SAOUHSC_02650, Uncharacterized lipoprotein SAOUHSC_02650, Staphylococcus aureus

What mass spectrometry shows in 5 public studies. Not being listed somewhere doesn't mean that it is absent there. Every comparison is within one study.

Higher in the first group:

Staphylococcus aureus NCTC8325 cultures in Mueller-Hinton broth | stationary phase vs exponential phase | 2.7-fold (n=4)
culture supernatant of Staphylococcus aureus NCTC 8325 cells | sorafenib (1.5 µM) vs DMSO | 5.9-fold (n=4)
ciprofloxacin-resistant Staphylococcus aureus (strain NCTC 8325 background) | A549 cell infection environment vs TSB medium | 3.6-fold (n=3)

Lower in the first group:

Staphylococcus aureus USA300 JE2 strains grown in Mueller-Hinton broth | monensin-resistant mutant 2 vs susceptible parent strain | 2.2-fold (n=2)
Staphylococcus aureus USA300 JE2 strains grown in Mueller-Hinton broth | monensin-resistant mutant 3 vs susceptible parent strain | 1.9-fold (n=2)
Staphylococcus aureus USA300 JE2 strains grown in Mueller-Hinton broth | monensin-resistant mutant 4 vs susceptible parent strain | 2.2-fold (n=2)
Staphylococcus aureus NCTC 8325 cultures in exponential growth phase | 3.13 µM I16 vs DMSO, exponential phase | 1.5-fold (n=3)
Staphylococcus aureus NCTC 8325 cultures in stationary growth phase | 3.13 µM I16 vs DMSO, stationary phase | 1.5-fold (n=3)